Caenorhabditis elegans CRAL/TRIO and GOLD domain suppressor of activated Ras (cgr-1)

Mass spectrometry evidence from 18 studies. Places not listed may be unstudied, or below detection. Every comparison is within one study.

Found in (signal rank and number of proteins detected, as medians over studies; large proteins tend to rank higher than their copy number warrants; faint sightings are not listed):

intestine: rank 1000 of 2100 (1 study)
gonad: rank 1200 of 2500 (1 study)
young adult: rank 1700 of 5200 (2 studies, 1200 to 2200)
whole organism: rank 2400 of 4500 (5 studies, 1900 to 2900)
whole animal: rank 2600 of 5000 (3 studies, 2600 to 2700)
larva: rank 2300 of 3300 (1 study)
whole body: rank 3200 of 5100 (3 studies, 2400 to 3200)

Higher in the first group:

insoluble fraction of lysate from non-synchronized hsp-17 deletion Caenorhabditis elegans heated at 37 °C; added Sip1 vs no added chaperone: 2.7x (n=4)

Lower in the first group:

insoluble protein aggregates from Caenorhabditis elegans; day 6 vs day 0, wild type: 3.4x (n=3)
whole adult C. elegans worms; day 5 vs day 1 of adulthood, wild type: 3.2x (n=4)
whole adult C. elegans worms; day 15 vs day 1 of adulthood, wild type: 8x (n=4)
whole adult Caenorhabditis elegans worms fed E. coli HT115; adult day 12 vs adult day 2, both control RNAi: 2.4x (n=5)

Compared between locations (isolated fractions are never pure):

Caenorhabditis elegans; gonad vs intestine, tissue pooled from five worms: 11x lower (n=4)